# Effect of the polyamine analogue DENSpm on the proteome of human MOLM-13 leukemia cells

N1,N11-diethylnorspermine (DENSpm) is a synthetic spermine analogue. It strongly induces the polyamine catabolic enzyme SSAT and suppresses polyamine synthesis, which depletes the cell's natural spermidine and spermine. Spermidine is needed for cell growth and for hypusine modification of eIF5A. Here MOLM-13 acute myeloid leukemia cells treated with DENSpm were compared with untreated cells by label-free proteomics of whole-cell lysates.

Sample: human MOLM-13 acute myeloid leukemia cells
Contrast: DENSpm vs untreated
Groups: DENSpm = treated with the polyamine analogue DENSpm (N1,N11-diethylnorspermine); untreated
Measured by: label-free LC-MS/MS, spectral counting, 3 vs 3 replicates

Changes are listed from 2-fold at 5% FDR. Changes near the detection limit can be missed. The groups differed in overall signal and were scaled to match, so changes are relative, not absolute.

Of 9217 proteins tested, 20 were higher and 40 lower in “DENSpm” than in “untreated”.

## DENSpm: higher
symbol,name,fold,same direction in
H3C1,Histone H3.1,15×,3/3
RHOB,Rho-related GTP-binding protein RhoB,13×,3/3
SLC35G2,Solute carrier family 35 member G2,9.8×,3/3
NME9,Thioredoxin domain-containing protein 6,5.5×,3/3
PLRG1,Pleiotropic regulator 1,3.4×,3/3
RRM2B,Ribonucleoside-diphosphate reductase subunit M2 B,3.2×,3/3
XPOT,Exportin-T,3×,3/3
H3C15,Histone H3.2,2.9×,3/3
EPX,Eosinophil peroxidase,2.9×,3/3
AP1G1,AP-1 complex subunit gamma-1,2.8×,3/3
HEXB,Beta-hexosaminidase subunit beta,2.7×,3/3
H1-4,Histone H1.4,2.7×,3/3
AP3D1,AP-3 complex subunit delta-1,2.7×,3/3
SNRPF,Small nuclear ribonucleoprotein F,2.5×,3/3
SNRPG,Small nuclear ribonucleoprotein G,2.4×,3/3
PRTN3,Myeloblastin,2.4×,3/3
ATP5F1D,"ATP synthase F(1) complex subunit delta, mitochondrial",2.1×,3/3
NCBP1,Nuclear cap-binding protein subunit 1,2.1×,3/3
S100A11,Protein S100-A11,2.1×,3/3
PCBP2,Poly(rC)-binding protein 2,2×,3/3

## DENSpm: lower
gene name,protein name,fold,same direction in
GADD45GIP1,Large ribosomal subunit protein mL64,18×,3/3
MRPL47,Large ribosomal subunit protein uL29m,13×,3/3
HMGCS1,"Hydroxymethylglutaryl-CoA synthase, cytoplasmic",9.1×,3/3
KIF2C,Kinesin-like protein KIF2C,7.8×,3/3
NP_001185808.1,ATP5J2-PTCD1 fusion protein,6.6×,3/3
TACC3,Transforming acidic coiled-coil-containing protein 3,6.5×,3/3
MRPL11,Large ribosomal subunit protein uL11m,6.5×,3/3
MRPL19,Large ribosomal subunit protein bL19m,6.4×,3/3
MRPL13,Large ribosomal subunit protein uL13m,6.4×,3/3
RRM2,Ribonucleoside-diphosphate reductase subunit M2,6.3×,3/3
PCLAF,PCNA-associated factor,5.7×,3/3
CDCA2,Cell division cycle-associated protein 2,5.5×,3/3
CYP51A1,Lanosterol 14-alpha demethylase,5.4×,3/3
TYMS,Thymidylate synthase,5.3×,3/3
MRPL4,Large ribosomal subunit protein uL4m,5.2×,3/3
BCAP31,B-cell receptor-associated protein 31,5.1×,3/3
MKI67,Proliferation marker protein Ki-67,5.1×,3/3
MRPL9,Large ribosomal subunit protein bL9m,4.7×,3/3
BLM,RecQ-like DNA helicase BLM,4.4×,3/3
RPS10,Small ribosomal subunit protein eS10,3.6×,3/3
PLAUR,Urokinase plasminogen activator surface receptor,3.5×,3/3
DLGAP5,Disks large-associated protein 5,3.4×,3/3
MRPL15,Large ribosomal subunit protein uL15m,3.3×,3/3
MRPL38,Large ribosomal subunit protein mL38,3.3×,3/3
RIF1,Telomere-associated protein RIF1,3.1×,3/3
TOP2A,DNA topoisomerase 2-alpha,3.1×,3/3
PTCD3,Small ribosomal subunit protein mS39,2.8×,3/3
TMSB4X,Thymosin beta-4,2.8×,3/3
PCM1,Pericentriolar material 1 protein,2.7×,3/3
RBMX,"RNA-binding motif protein, X chromosome",2.6×,3/3
CDK1,Cyclin-dependent kinase 1,2.5×,3/3
KPNA2,Importin subunit alpha-1,2.5×,3/3
DDX24,ATP-dependent RNA helicase DDX24,2.5×,3/3
HDLBP,Vigilin,2.5×,3/3
FDFT1,Squalene synthase,2.4×,3/3
ATAD2,ATPase family AAA domain-containing protein 2,2.4×,3/3
NCAPH,Condensin complex subunit 2,2.3×,3/3
CKAP5,Cytoskeleton-associated protein 5,2.1×,3/3

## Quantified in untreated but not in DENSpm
gene name,description,replicates detected
CKS1B,Cyclin-dependent kinases regulatory subunit 1,3/3
UBE2C,Ubiquitin-conjugating enzyme E2 C,3/3

Many of the proteins that fall belong to the mitochondrial large ribosomal subunit (MRPL4, MRPL9, MRPL11, MRPL13, MRPL19, MRPL47 and others). Another group falling is the proliferation and mitosis machinery, including MKI67, TOP2A, KIF2C, TACC3, UBE2C and the DNA-synthesis enzymes TYMS and RRM2, consistent with slowed cell division. The sterol-synthesis enzymes HMGCS1 and CYP51A1 also decrease, while the p53-inducible ribonucleotide reductase subunit RRM2B and RhoB rise.